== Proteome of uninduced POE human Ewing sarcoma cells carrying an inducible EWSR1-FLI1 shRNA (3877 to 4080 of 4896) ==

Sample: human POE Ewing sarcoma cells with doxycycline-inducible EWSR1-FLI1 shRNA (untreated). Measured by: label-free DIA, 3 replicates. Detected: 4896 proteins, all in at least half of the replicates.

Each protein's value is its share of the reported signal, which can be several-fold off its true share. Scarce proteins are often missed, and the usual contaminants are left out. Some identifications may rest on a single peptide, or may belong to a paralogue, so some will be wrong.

Rank	Gene name	Share (ppm)
3877	NGDN	9.4
3878	TMEM245	9.3
3879	SUMO2	9.3
3880	ATG7	9.3
3881	TUT4	9.3
3882	YIPF3	9.3
3883	AGO1	9.3
3884	DPM3	9.3
3885	FAM3C	9.3
3886	AAGAB	9.2
3887	PAXX	9.2
3888	CIAO2A	9.2
3889	TMEM41B	9.2
3890	WBP2	9.2
3891	P3H2	9.2
3892	POLRMT	9.2
3893	WDR47	9.2
3894	GGPS1	9.2
3895	CDCA8	9.2
3896	FRMPD3	9.2
3897	TMEM168	9.2
3898	HCLS1	9.2
3899	LEO1	9.1
3900	YIF1A	9.1
3901	GMFB	9.1
3902	B4GAT1	9.1
3903	HSDL1	9.1
3904	URB2	9.1
3905	XPNPEP3	9.1
3906	HS1BP3	9.1
3907	PARD3B	9.1
3908	GLMN	9.1
3909	ZFAND6	9.1
3910	NDUFAF3	9.1
3911	DCTN5	9.1
3912	NFKBIB	9.1
3913	INTS14	9.1
3914	PNPO	9.1
3915	PLXNA1	9.1
3916	TPRKB	9
3917	APIP	9
3918	FYCO1	9
3919	TAMM41	9
3920	RAP1B	9
3921	SYNGR1	9
3922	CDKAL1	9
3923	MAPRE3	8.9
3924	MAEA	8.9
3925	DYNLRB1	8.9
3926	TRUB1	8.9
3927	ARHGEF25	8.9
3928	WDR13	8.9
3929	PCLO	8.9
3930	RIOK1	8.8
3931	EHD3	8.8
3932	RPS21	8.8
3933	STX18	8.8
3934	ARHGEF17	8.8
3935	RPP25	8.8
3936	MRPS6	8.8
3937	PRKACG	8.8
3938	MVD	8.8
3939	ANLN	8.8
3940	NECTIN2	8.8
3941	UXT	8.7
3942	MRPS21	8.7
3943	MAIP1	8.7
3944	IGSF3	8.7
3945	CLN6	8.7
3946	TMEM11	8.7
3947	PBXIP1	8.7
3948	TRAPPC5	8.7
3949	SHTN1	8.7
3950	GBP3	8.7
3951	SNX4	8.7
3952	ZGPAT	8.7
3953	ATPAF1	8.6
3954	ALDH5A1	8.6
3955	YY1	8.6
3956	SMAP1	8.6
3957	CAMK2G	8.6
3958	IGFBP2	8.6
3959	UBE2H	8.6
3960	GOSR1	8.6
3961	WDFY4	8.6
3962	MYO1G	8.6
3963	NFYC	8.6
3964	NDUFA5	8.6
3965	CHD1L	8.5
3966	ORC2	8.5
3967	INTS6	8.5
3968	SRFBP1	8.5
3969	POLR3F	8.5
3970	SDF2	8.5
3971	CCDC137	8.5
3972	RMND5A	8.5
3973	ZFYVE1	8.4
3974	ANAPC5	8.4
3975	TIMM17B	8.4
3976	NR2F2	8.4
3977	PI4KB	8.4
3978	CWC15	8.4
3979	COMMD2	8.4
3980	PNMA2	8.4
3981	COX5A	8.3
3982	PEF1	8.3
3983	THEM6	8.3
3984	MARK3	8.3
3985	MIX23	8.3
3986	MAPK6	8.3
3987	DNAJC5	8.3
3988	ODF2	8.3
3989	WNK1	8.2
3990	SOAT1	8.2
3991	CWF19L2	8.2
3992	DCP1A	8.2
3993	STX4	8.2
3994	PRH1	8.2
3995	CLMP	8.2
3996	CAND2	8.2
3997	KCTD15	8.2
3998	L1CAM	8.1
3999	MPG	8.1
4000	TRMT2A	8.1
4001	KBTBD11	8.1
4002	GXYLT1	8.1
4003	BCL11B	8.1
4004	RWDD1	8
4005	LIN28B	8
4006	MIOS	8
4007	SLC2A13	8
4008	CHRAC1	8
4009	ZNRD2	8
4010	COL16A1	8
4011	BET1	8
4012	AP3M2	8
4013	NOMO2	7.9
4014	ACAD10	7.9
4015	SRA1	7.9
4016	FLT1	7.9
4017	H3-4	7.9
4018	SAMD4B	7.9
4019	MECP2	7.9
4020	CNOT11	7.9
4021	CYFIP2	7.9
4022	NUDT9	7.9
4023	TUSC3	7.8
4024	PXMP2	7.8
4025	UTP25	7.8
4026	SYF2	7.8
4027	LSM3	7.8
4028	POLR1F	7.8
4029	DAGLB	7.8
4030	PNO1	7.8
4031	MED24	7.7
4032	RAB8B	7.7
4033	RNASEH2A	7.7
4034	CCDC158	7.7
4035	IVNS1ABP	7.7
4036	VCPIP1	7.7
4037	THG1L	7.7
4038	NUDCD2	7.7
4039	EIF1AX	7.6
4040	PLPP2	7.6
4041	ASPSCR1	7.6
4042	UBE2D2	7.6
4043	ZCRB1	7.6
4044	MTMR9	7.6
4045	CD47	7.6
4046	PDCD2	7.6
4047	KIF7	7.5
4048	SHOC2	7.5
4049	NTM	7.5
4050	HMGXB3	7.5
4051	RPS27L	7.5
4052	CCDC50	7.5
4053	KRAS	7.5
4054	RBX1	7.5
4055	RBMX2	7.5
4056	SMG5	7.4
4057	MAST2	7.4
4058	RHOBTB3	7.4
4059	TMED1	7.4
4060	TAGLN	7.4
4061	CCNL1	7.4
4062	GPR107	7.4
4063	STEAP3	7.4
4064	ASH1L	7.4
4065	DYNLT3	7.4
4066	ASRGL1	7.4
4067	STAMBPL1	7.3
4068	MTMR2	7.3
4069	SERPINB8	7.3
4070	POLR1G	7.3
4071	CAMK1D	7.3
4072	MRPL51	7.3
4073	PODXL	7.3
4074	POP7	7.3
4075	TMT1B	7.3
4076	KGD4	7.3
4077	NIPSNAP3A	7.2
4078	SASH1	7.2
4079	SLC25A20	7.2
4080	THOC7	7.2